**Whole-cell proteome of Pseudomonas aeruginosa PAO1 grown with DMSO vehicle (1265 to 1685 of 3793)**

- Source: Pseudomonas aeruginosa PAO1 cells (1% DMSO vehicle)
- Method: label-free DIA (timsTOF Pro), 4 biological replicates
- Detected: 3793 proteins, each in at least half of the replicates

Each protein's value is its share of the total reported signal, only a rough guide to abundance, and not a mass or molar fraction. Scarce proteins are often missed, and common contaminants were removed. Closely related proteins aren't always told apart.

| Gene | Protein name | Share (ppm) |
| --- | --- | --- |
| wbpK | Probable NAD-dependent epimerase/dehydratase WbpK | 150 |
| pmpR | Transcriptional regulatory protein PmpR | 150 |
| tssM1 | Type VI secretion system component TssM1 | 150 |
| mscL | Large-conductance mechanosensitive channel | 150 |
| hutG | N-formylglutamate deformylase | 150 |
| creB | Two-component response regulator CreB | 150 |
| PA4875 | MOSC domain-containing protein | 150 |
| PA5055 | Gamma-butyrobetaine hydroxylase-like N-terminal domain-containing protein | 150 |
| metN2 | Methionine import ATP-binding protein MetN 2 | 150 |
| rnd | Ribonuclease D | 150 |
| PA3170 | Amidohydrolase-related domain-containing protein | 150 |
| PA5335 | YicC family protein | 150 |
| fruI | phosphoenolpyruvate--protein phosphotransferase | 150 |
| thiD | Phosphomethylpyrimidine kinase | 150 |
| pilU | Type IV pilus ATPase PilU | 150 |
| PA2867 | Probable chemotaxis transducer | 150 |
| PA3081 | DUF1329 domain-containing protein | 150 |
| PA4644 | Cupin fold metalloprotein, WbuC family | 150 |
| lpxO2 | Lipopolysaccharide biosynthetic protein LpxO2 | 150 |
| PA1889 | Lipoprotein | 150 |
| phnA | Anthranilate synthase component 1, pyocyanine specific | 150 |
| PA1616 | Phosphohistidine phosphatase SixA | 150 |
| pilN | Type IV pilus inner membrane component PilN | 150 |
| PA5152 | Probable ATP-binding component of ABC transporter | 150 |
| PA2252 | Probable AGCS sodium/alanine/glycine symporter | 150 |
| PA0011 | Probable 2-OH-lauroyltransferase | 150 |
| rimO | Ribosomal protein uS12 methylthiotransferase RimO | 150 |
| trpG | Anthranilate synthase component 2 | 150 |
| wbpM | Nucleotide sugar epimerase/dehydratase WbpM | 150 |
| tmk | Thymidylate kinase | 150 |
| PA3801 | Ancillary SecYEG translocon subunit | 150 |
| PA3690 | Probable metal-transporting P-type ATPase | 150 |
| tusA | Sulfur carrier protein TusA | 150 |
| PA0935 | NTP pyrophosphohydrolase MazG putative catalytic core domain-containing protein | 140 |
| PA3341 | Probable transcriptional regulator | 140 |
| queF | NADPH-dependent 7-cyano-7-deazaguanine reductase | 140 |
| fliA | RNA polymerase sigma factor FliA | 140 |
| cobO | Corrinoid adenosyltransferase | 140 |
| psd | Phosphatidylserine decarboxylase proenzyme | 140 |
| PA4963 | ABC-type transport auxiliary lipoprotein component domain-containing protein | 140 |
| PA2659 | PepSY domain-containing protein | 140 |
| murG | UDP-N-acetylglucosamine--N-acetylmuramyl-(pentapeptide) pyrophosphoryl-undecaprenol N-acetylglucosamine transferase | 140 |
| sodA | Superoxide dismutase [Mn] | 140 |
| PA5301 | Probable transcriptional regulator | 140 |
| PA0605 | Probable permease of ABC transporter | 140 |
| PA3709 | Probable major facilitator superfamily (MFS) transporter | 140 |
| PA0295 | Probable periplasmic polyamine binding protein | 140 |
| PA3859 | Carboxylesterase | 140 |
| PA4675 | Probable TonB-dependent receptor | 140 |
| fpvA | Ferripyoverdine receptor | 140 |
| PA4069 | dTDP-4-dehydrorhamnose reductase | 140 |
| fdhA | Glutathione-independent formaldehyde dehydrogenase | 140 |
| csaA | CsaA protein | 140 |
| tesA | Esterase TesA | 140 |
| PA2990 | Probable phosphodiesterase | 140 |
| PA2822 | GAF domain-containing protein | 140 |
| pilY1 | Type IV pilus biogenesis factor PilY1 | 140 |
| PA4633 | Probable chemotaxis transducer | 140 |
| PA2537 | Probable acyltransferase | 140 |
| PA0587 | UPF0229 protein PA0587 | 140 |
| PA3427 | Probable short-chain dehydrogenase | 140 |
| rlmJ | Ribosomal RNA large subunit methyltransferase J | 140 |
| truD | tRNA pseudouridine synthase D | 140 |
| PA3225 | Probable transcriptional regulator | 140 |
| PA4685 | Chromosome partitioning protein | 140 |
| PA3226 | Probable hydrolase | 140 |
| cyaY | Iron-sulfur cluster assembly protein CyaY | 140 |
| holC | DNA polymerase III subunit chi | 140 |
| PA3287 | Putative ankyrin repeat protein PA3287 | 140 |
| rsmI | Ribosomal RNA small subunit methyltransferase I | 140 |
| PA2530 | Metalloprotease TldD/E C-terminal domain-containing protein | 140 |
| trmJ | tRNA (cytidine/uridine-2'-O-)-methyltransferase TrmJ | 140 |
| PA3759 | Probable aminotransferase | 140 |
| pdxB | Erythronate-4-phosphate dehydrogenase | 140 |
| PA1123 | PA1123-like domain-containing protein | 140 |
| fimV | Motility hub protein FimV | 140 |
| PA1810 | Probable binding protein component of ABC transporter | 140 |
| PA0076 | Type VI secretion system-associated protein TagF | 140 |
| PA4972 | DUF3298 domain-containing protein | 140 |
| tsaD | tRNA N6-adenosine threonylcarbamoyltransferase | 140 |
| PA0950 | Arsenate reductase | 140 |
| PA5329 | Thioesterase domain-containing protein | 140 |
| blc | Outer membrane lipoprotein Blc | 140 |
| PA0392 | Uncharacterized protein PA0392 | 140 |
| argA | Amino-acid acetyltransferase | 140 |
| fruR | Fructose transport system repressor FruR | 140 |
| pvdJ | PvdJ | 140 |
| PA5309 | Probable oxidoreductase | 140 |
| PA3838 | Probable ATP-binding component of ABC transporter | 140 |
| dnaX | DNA polymerase III subunit gamma/tau | 140 |
| PA0371 | Insulinase family protein | 140 |
| PA3710 | Probable GMC-type oxidoreductase | 140 |
| nmoA | Nitronate monooxygenase | 140 |
| PA5397 | 4-vinyl reductase 4VR domain-containing protein | 140 |
| aguB | N-carbamoylputrescine amidohydrolase | 140 |
| PA1122 | Peptide deformylase | 140 |
| tla3 | Type VI lipase adapter protein Tla3 | 140 |
| ddlA | D-alanine--D-alanine ligase A | 140 |
| PA5221 | Probable FAD-dependent monooxygenase | 140 |
| PA3727 | Phospholipase D-like domain-containing protein | 140 |
| nhaP | Na(+)/H(+) antiporter NhaP | 130 |
| PA5001 | Glycosyltransferase | 130 |
| PA2301 | YbaK/aminoacyl-tRNA synthetase-associated domain-containing protein | 130 |
| PA3047 | Probable D-alanyl-D-alanine carboxypeptidase | 130 |
| PA3465 | Major facilitator superfamily (MFS) profile domain-containing protein | 130 |
| pcm | Protein-L-isoaspartate O-methyltransferase | 130 |
| PA3468 | Mechanosensitive ion channel family protein | 130 |
| PA2504 | DUF2185 domain-containing protein | 130 |
| PA5210 | Probable secretion pathway ATPase | 130 |
| PA1061 | Tryptophan synthase beta chain-like PALP domain-containing protein | 130 |
| PA3466 | Probable ATP-dependent RNA helicase | 130 |
| PA0418 | Uncharacterized protein | 130 |
| msrB | Peptide methionine sulfoxide reductase MsrB | 130 |
| PA1112 | Glucose/Sorbosone dehydrogenase domain-containing protein | 130 |
| PA4966 | Phytase-like domain-containing protein | 130 |
| PA1494 | Mucoidy inhibitor MuiA | 130 |
| lptD | LPS-assembly protein LptD | 130 |
| PA4992 | NADP-dependent oxidoreductase domain-containing protein | 130 |
| PA3675 | DUF4197 domain-containing protein | 130 |
| trmD | tRNA (guanine-N(1)-)-methyltransferase | 130 |
| PA5523 | Probable aminotransferase | 130 |
| PA0171 | ATP-binding protein | 130 |
| piuC | PKHD-type hydroxylase PiuC | 130 |
| lolB | Outer-membrane lipoprotein LolB | 130 |
| PA3189 | Probable permease of ABC sugar transporter | 130 |
| estA | Esterase EstA | 130 |
| pdxY | Pyridoxal kinase PdxY | 130 |
| gltD | Glutamate synthase small chain | 130 |
| napA | Periplasmic nitrate reductase | 130 |
| glpK1 | Glycerol kinase 1 | 130 |
| arcD | Arginine/ornithine antiporter | 130 |
| PA4059 | Methyltransferase | 130 |
| PA3130 | Acyl-CoA thioesterase | 130 |
| dsbE | Thiol:disulfide interchange protein DsbE | 130 |
| PA2067 | Probable hydrolase | 130 |
| PA3580 | Cys-tRNA(Pro)/Cys-tRNA(Cys) deacylase | 130 |
| bamE | Outer membrane protein assembly factor BamE | 130 |
| PA3919 | PIN domain-containing protein | 130 |
| PA3038 | Probable porin | 130 |
| PA5137 | Solute-binding protein family 3/N-terminal domain-containing protein | 130 |
| usg | USG-1 protein homolog | 130 |
| lrp | Leucine-responsive regulatory protein | 130 |
| ctpM | Methyl-accepting chemotaxis protein CtpM | 130 |
| PA5472 | Amino acid abc transporter substrate-binding paat family protein | 130 |
| PA5115 | Methyltransferase domain-containing protein | 130 |
| PA0159 | Probable transcriptional regulator | 130 |
| epd | D-erythrose 4-phosphate dehydrogenase | 130 |
| PA4948 | tRNA threonylcarbamoyladenosine biosynthesis protein TsaE | 130 |
| PA4011 | Phosphatidic acid phosphatase type 2/haloperoxidase domain-containing protein | 130 |
| PA3070 | MoxR family ATPase | 130 |
| PA1036 | Uncharacterized protein | 130 |
| PA5082 | Probable binding protein component of ABC transporter | 130 |
| pntAA | Putative NAD(P) transhydrogenase, subunit alpha part 1 | 130 |
| PA1944 | ATP-grasp domain-containing protein | 130 |
| nrdR | Transcriptional repressor NrdR | 130 |
| queC | 7-cyano-7-deazaguanine synthase | 130 |
| PA1913 | Uncharacterized protein | 130 |
| PA2666 | 6-carboxy-5,6,7,8-tetrahydropterin synthase | 130 |
| wspR | Probable two-component response regulator | 130 |
| mutL | DNA mismatch repair protein MutL | 120 |
| PA1941 | Cytochrome c domain-containing protein | 120 |
| PA3628 | S-formylglutathione hydrolase | 120 |
| PA3696 | TIGR00266 family protein | 120 |
| nirS | Nitrite reductase | 120 |
| PA4349 | Acyl-CoA dehydrogenase | 120 |
| recR | Recombination protein RecR | 120 |
| srkA | Stress response kinase A | 120 |
| PA5509 | N-formylglutamate amidohydrolase | 120 |
| rlmM | Ribosomal RNA large subunit methyltransferase M | 120 |
| bdhA | 3-hydroxybutyrate dehydrogenase | 120 |
| PA2483 | Luciferase-like domain-containing protein | 120 |
| ribF | Riboflavin biosynthesis protein | 120 |
| PA1217 | Probable 2-isopropylmalate synthase | 120 |
| PA3578 | Uncharacterized isomerase PA3578 | 120 |
| PA4998 | Toluene tolerance protein | 120 |
| rnt | Ribonuclease T | 120 |
| codA | Cytosine deaminase | 120 |
| uvrD | DNA 3'-5' helicase | 120 |
| PA4078 | Probable nonribosomal peptide synthetase | 120 |
| algQ | Transcriptional regulatory protein AlgQ | 120 |
| nrdJb | ribonucleoside-diphosphate reductase | 120 |
| PA2072 | Bifunctional diguanylate cyclase/phosphodiesterase | 120 |
| PA0487 | Probable molybdenum transport regulator | 120 |
| rubA1 | Rubredoxin-1 | 120 |
| ribD | Riboflavin biosynthesis protein RibD | 120 |
| recC | RecBCD enzyme subunit RecC | 120 |
| rlmL | Ribosomal RNA large subunit methyltransferase K/L | 120 |
| glpR | Glycerol-3-phosphate regulon repressor | 120 |
| cobH | Precorrin-8X methylmutase | 120 |
| pvdN | PvdN | 120 |
| thrB | Homoserine kinase | 120 |
| PA1654 | Probable aminotransferase | 120 |
| PA5376 | Probable ATP-binding component of ABC transporter | 120 |
| ubiC | Probable chorismate pyruvate-lyase | 120 |
| leuC | 3-isopropylmalate dehydratase large subunit | 120 |
| PA4286 | BPL/LPL catalytic domain-containing protein | 120 |
| PA3920 | Probable metal transporting P-type ATPase | 120 |
| PA0941 | Thioredoxin-like fold domain-containing protein | 120 |
| PA3188 | Probable permease of ABC sugar transporter | 120 |
| PA2462 | Filamentous haemagglutinin FhaB/tRNA nuclease CdiA-like TPS domain-containing protein | 120 |
| PA1263 | HTH cro/C1-type domain-containing protein | 120 |
| ubiD | 3-octaprenyl-4-hydroxybenzoate carboxy-lyase | 120 |
| PA4503 | Probable permease of ABC transporter | 120 |
| PA3533 | Glutaredoxin | 120 |
| murB | UDP-N-acetylenolpyruvoylglucosamine reductase | 120 |
| PA2812 | Probable ATP-binding component of ABC transporter | 120 |
| argR | HTH-type transcriptional regulator ArgR | 120 |
| PA0118 | 2-hydroxychromene-2-carboxylate isomerase | 120 |
| orn | Oligoribonuclease | 120 |
| PA0848 | Alkyl hydroperoxide reductase C | 120 |
| PA0157 | Probable Resistance-Nodulation-Cell Division (RND) efflux membrane fusion protein | 120 |
| nnrD | Bifunctional NAD(P)H-hydrate repair enzyme | 120 |
| lipB | Octanoyltransferase | 120 |
| PA4923 | Cytokinin riboside 5'-monophosphate phosphoribohydrolase | 120 |
| PA0507 | Probable acyl-CoA dehydrogenase | 120 |
| PA4387 | Membrane protein FxsA | 120 |
| phoQ | Two-component sensor PhoQ | 120 |
| amiE | Aliphatic amidase | 120 |
| PA0926 | Uncharacterized protein | 120 |
| dapE | Succinyl-diaminopimelate desuccinylase | 120 |
| PA5154 | Probable permease of ABC transporter | 120 |
| mrcA | Penicillin-binding protein 1A | 120 |
| PA5194 | Phosphatidic acid phosphatase type 2/haloperoxidase domain-containing protein | 110 |
| PA4478 | dTTP/UTP pyrophosphatase | 110 |
| PA1440 | YecA family protein | 110 |
| lexA | LexA repressor | 110 |
| PA0537 | LemA family protein | 110 |
| fliS | Flagellar secretion chaperone FliSB | 110 |
| PA1576 | Probable 3-hydroxyisobutyrate dehydrogenase | 110 |
| pbpG | D-alanyl-D-alanine endopeptidase | 110 |
| murU | N-acetylmuramate alpha-1-phosphate uridylyltransferase | 110 |
| PA4010 | Putative 3-methyladenine DNA glycosylase | 110 |
| dbpA | RNA helicase DbpA | 110 |
| hutC | Histidine utilization repressor | 110 |
| ubiH | UbiH protein | 110 |
| phaC1 | Poly(3-hydroxyalkanoic acid) synthase 1 | 110 |
| PA1039 | UPF0225 protein PA1039 | 110 |
| pchF | Pyochelin synthetase PchF | 110 |
| aroK | Shikimate kinase | 110 |
| cafA | Cytoplasmic axial filament protein | 110 |
| PA1043 | Collagen-like protein | 110 |
| PA1837 | DUF934 domain-containing protein | 110 |
| PA3923 | DUF1302 domain-containing protein | 110 |
| PA1551 | Probable ferredoxin | 110 |
| PA1673 | Bacteriohemerythrin | 110 |
| PA1828 | Probable short-chain dehydrogenase | 110 |
| PA0769 | DUF4845 domain-containing protein | 110 |
| PA0664 | Polymer-forming cytoskeletal protein | 110 |
| moeA2 | Molybdopterin molybdenumtransferase | 110 |
| rpe | Ribulose-phosphate 3-epimerase | 110 |
| PA1040 | Class I SAM-dependent methyltransferase | 110 |
| rsmB | Ribosomal RNA small subunit methyltransferase B | 110 |
| PA1817 | SnoaL-like domain-containing protein | 110 |
| PA0354 | Uncharacterized protein | 110 |
| PA5229 | EVE domain-containing protein | 110 |
| PA4608 | Cyclic diguanosine monophosphate-binding protein PA4608 | 110 |
| PA0179 | Probable two-component response regulator | 110 |
| PA4611 | DUF465 domain-containing protein | 110 |
| PA4345 | Lipid/polyisoprenoid-binding YceI-like domain-containing protein | 110 |
| chpC | Probable chemotaxis protein | 110 |
| cca | Multifunctional CCA protein | 110 |
| selA | L-seryl-tRNA(Sec) selenium transferase | 110 |
| PA2720 | Uncharacterized protein | 110 |
| PA2222 | DUF3218 domain-containing protein | 110 |
| dnaB | Replicative DNA helicase | 110 |
| nadB | L-aspartate oxidase | 110 |
| lgt | Phosphatidylglycerol--prolipoprotein diacylglyceryl transferase | 110 |
| PA1517 | NodB homology domain-containing protein | 110 |
| PA4384 | Chromosome partitioning protein ParB | 110 |
| pctC | Methyl-accepting chemotaxis protein PctC | 110 |
| PA2949 | Probable lipase | 110 |
| fruK | Phosphofructokinase | 110 |
| PA4445 | GTP cyclohydrolase 1 type 2 homolog | 110 |
| tatA | Sec-independent protein translocase protein TatA | 110 |
| rsmA | Ribosomal RNA small subunit methyltransferase A | 110 |
| PA3685 | tRNA threonylcarbamoyladenosine biosynthesis protein TsaB | 110 |
| PA2033 | FAD-binding FR-type domain-containing protein | 110 |
| PA4292 | Phosphate transporter | 110 |
| PA2821 | Probable glutathione S-transferase | 110 |
| PA4340 | Lipid/polyisoprenoid-binding YceI-like domain-containing protein | 110 |
| gdhA | Glutamate dehydrogenase | 110 |
| PA1890 | Probable glutathione S-transferase | 110 |
| phoB | Phosphate regulon transcriptional regulatory protein PhoB | 110 |
| PA2609 | Glycosyl transferase family 3 N-terminal domain-containing protein | 110 |
| bamD | Outer membrane protein assembly factor BamD | 110 |
| tlpQ | Methyl-accepting chemotaxis protein TlpQ | 110 |
| PA2573 | Probable chemotaxis transducer | 110 |
| PA3469 | Bacterial bifunctional deaminase-reductase C-terminal domain-containing protein | 110 |
| algW | Probable periplasmic serine endoprotease DegP-like | 110 |
| PA0125 | Ribbon-helix-helix protein CopG domain-containing protein | 110 |
| PA1769 | Putative phosphoenolpyruvate synthase regulatory protein | 110 |
| PA2603 | Probable thiosulfate sulfurtransferase | 110 |
| flgI | Flagellar P-ring protein | 110 |
| phzA2 | Phenazine biosynthesis protein PhzA2 | 110 |
| PA0606 | Probable permease of ABC transporter | 110 |
| PA2699 | Amidohydrolase 3 domain-containing protein | 100 |
| PA0583 | 2-amino-4-hydroxy-6-hydroxymethyldihydropteridine pyrophosphokinase | 100 |
| dauB | NAD(P)H-dependent anabolic L-arginine dehydrogenase DauB | 100 |
| PA2902 | Solute-binding protein family 3/N-terminal domain-containing protein | 100 |
| pheC | Cyclohexadienyl dehydratase | 100 |
| rtcA | RNA 3'-terminal phosphate cyclase | 100 |
| PA3733 | CoA transferase | 100 |
| opdH | Cis-aconitate porin OpdH | 100 |
| PA0861 | EAL domain-containing protein | 100 |
| PA0080 | Type VI secretion system lipoprotein TssJ | 100 |
| PA2843 | Phospho-2-dehydro-3-deoxyheptonate aldolase | 100 |
| PA5498 | High-affinity zinc uptake system protein ZnuA | 100 |
| PA3852 | GST N-terminal domain-containing protein | 100 |
| PA3731 | PspA/IM30 family protein | 100 |
| PA3440 | SMc04008-like domain-containing protein | 100 |
| PA2464 | Secreted protein | 100 |
| tolR | Tol-Pal system protein TolR | 100 |
| PA1570 | Probable transcriptional regulator | 100 |
| gacA | Response regulator GacA | 100 |
| bfmR | BfmR | 100 |
| rsgA | Small ribosomal subunit biogenesis GTPase RsgA | 100 |
| dxr | 1-deoxy-D-xylulose 5-phosphate reductoisomerase | 100 |
| PA3758 | Probable N-acetylglucosamine-6-phosphate deacetylase | 100 |
| PA3128 | Probable short-chain dehydrogenase | 100 |
| sbcB | Exodeoxyribonuclease I | 100 |
| PA2393 | Probable dipeptidase | 100 |
| PA1518 | 5-hydroxyisourate hydrolase | 100 |
| nudJ | Phosphatase NudJ | 100 |
| glpT | Glycerol-3-phosphate transporter | 100 |
| lpxO1 | Lipopolysaccharide biosynthetic protein LpxO1 | 100 |
| ambB | AMB antimetabolite synthetase AmbB | 100 |
| metXS | Homoserine O-succinyltransferase | 100 |
| PA2900 | Probable outer membrane protein | 100 |
| PA4026 | Probable acetyltransferase | 100 |
| spoT | guanosine-3',5'-bis(diphosphate) 3'-diphosphatase | 100 |
| PA3754 | Nudix hydrolase domain-containing protein | 100 |
| dtd | D-aminoacyl-tRNA deacylase | 100 |
| iscR | IscR | 100 |
| PA2731 | Uncharacterized protein | 100 |
| PA2540 | Bifunctional alpha/beta hydrolase/class I SAM-dependent methyltransferase | 100 |
| PA1644 | Flavin reductase like domain-containing protein | 100 |
| PA0429 | Nucleotide-diphospho-sugar transferase | 100 |
| PA1641 | Lipoprotein | 100 |
| PA3236 | Probable glycine betaine-binding protein | 100 |
| cobT | Nicotinate-nucleotide--dimethylbenzimidazole phosphoribosyltransferase | 100 |
| gbcA | Glycine betaine monooxygenase oxygenase subunit | 100 |
| mexT | Transcriptional regulator MexT | 100 |
| PA4200 | Metallo-beta-lactamase domain-containing protein | 100 |
| PA0601 | Probable two-component response regulator | 100 |
| smc | Chromosome partition protein Smc | 100 |
| pilQ | Fimbrial assembly protein PilQ | 100 |
| PA0370 | Ribosomal RNA small subunit methyltransferase D | 100 |
| PA3568 | Uncharacterized protein PA3568 | 100 |
| PA1490 | Probable transcriptional regulator | 100 |
| rocA1 | Two-component response regulator RocA1 | 100 |
| rluB | Ribosomal large subunit pseudouridine synthase B | 100 |
| rlpA | Endolytic peptidoglycan transglycosylase RlpA | 100 |
| hisE | Phosphoribosyl-ATP pyrophosphatase | 100 |
| rluC | Ribosomal large subunit pseudouridine synthase C | 100 |
| PA1533 | Nucleoid-associated protein PA1533 | 99 |
| PA1470 | Probable short-chain dehydrogenase | 99 |
| xcpY | Type II secretion system protein L | 99 |
| PA3127 | Bleomycin resistance protein | 99 |
| aotM | Arginine/ornithine transport protein AotM | 99 |
| trmA | tRNA/tmRNA (uracil-C(5))-methyltransferase | 99 |
| PA0404 | Putative pre-16S rRNA nuclease | 99 |
| ppnP | Pyrimidine/purine nucleoside phosphorylase | 99 |
| PA3421 | DUF1329 domain-containing protein | 99 |
| pslI | PslI | 98 |
| lldD | L-lactate dehydrogenase | 98 |
| nuoH | NADH-quinone oxidoreductase subunit H | 98 |
| PA2630 | JmjC domain-containing protein | 98 |
| ansA | L-asparaginase I | 98 |
| PA3618 | CinA C-terminal domain-containing protein | 98 |
| PA4362 | Saccharopine dehydrogenase NADP binding domain-containing protein | 97 |
| PA1964 | Probable ATP-binding component of ABC transporter | 97 |
| uup | ATP-binding protein Uup | 97 |
| coq7 | 3-demethoxyubiquinol 3-hydroxylase | 97 |
| gntR | HTH-type transcriptional regulator GntR | 97 |
| PA3052 | Uncharacterized protein | 97 |
| PA2481 | Cytochrome c domain-containing protein | 97 |
| PA3712 | Tellurite resistance TerB family protein | 96 |
| PA1832 | Probable protease | 96 |
| PA1516 | 2-oxo-4-hydroxy-4-carboxy-5-ureidoimidazoline decarboxylase | 96 |
| PA4012 | Lon N-terminal domain-containing protein | 96 |
| nuoM | NADH-quinone oxidoreductase subunit M | 96 |
| PA3426 | Probable enoyl CoA-hydratase/isomerase | 96 |
| rnhA | Ribonuclease HI | 96 |
| amiC | Aliphatic amidase expression-regulating protein | 96 |
| PA2954 | DUF1285 domain-containing protein | 96 |
| prpD | 2-methylcitrate dehydratase | 96 |
| PA4518 | VOC domain-containing protein | 96 |
| PA5209 | CYTH domain-containing protein | 96 |
| dsbD1 | Thiol:disulfide interchange protein DsbD 1 | 95 |
| PA0863 | Probable oxidoreductase | 95 |
| gmhB | D-glycero-beta-D-manno-heptose-1,7-bisphosphate 7-phosphatase | 95 |
| PA1214 | Glutamine amidotransferase type-2 domain-containing protein | 95 |
| PA3728 | AAA family ATPase | 95 |
| PA3122 | Probable transcriptional regulator | 94 |
| hemD | Uroporphyrinogen-III synthase | 94 |
| PA3093 | CN hydrolase domain-containing protein | 94 |
| PA4851 | Zinc finger/thioredoxin putative domain-containing protein | 94 |
| calB | Probable coniferyl aldehyde dehydrogenase | 94 |
| PA5508 | Probable glutamine synthetase | 94 |
| PA2762 | (S)-ureidoglycine aminohydrolase cupin domain-containing protein | 94 |
| PA4060 | Methyltransferase | 94 |
| PA3961 | Probable ATP-dependent helicase | 94 |
| smpB | SsrA-binding protein | 94 |
| PA1997 | Probable AMP-binding enzyme | 94 |
| PA5330 | DUF4124 domain-containing protein | 94 |
| hutI | Imidazolonepropionase | 94 |
| PA4381 | Probable two-component response regulator | 94 |
| narL | Two-component response regulator NarL | 93 |
| PA1240 | Probable enoyl-CoA hydratase/isomerase | 93 |
| PA0602 | Probable binding protein component of ABC transporter | 93 |
| PA5188 | Probable 3-hydroxyacyl-CoA dehydrogenase | 93 |
| PA1196 | Probable transcriptional regulator | 93 |
| PA3084 | DUF2797 domain-containing protein | 93 |
| PA3787 | M23 family metallopeptidase | 93 |
| PA0704 | Probable amidase | 92 |
| PA4029 | DedA family protein | 92 |
| hcnA | Hydrogen cyanide synthase subunit HcnA | 92 |
| PA3978 | Sel1 repeat family protein | 92 |
| tusD | Sulfurtransferase TusD homolog | 92 |
| psrA | Transcriptional regulator PsrA | 92 |
| PA3009 | ABC transporter ATP-binding protein | 92 |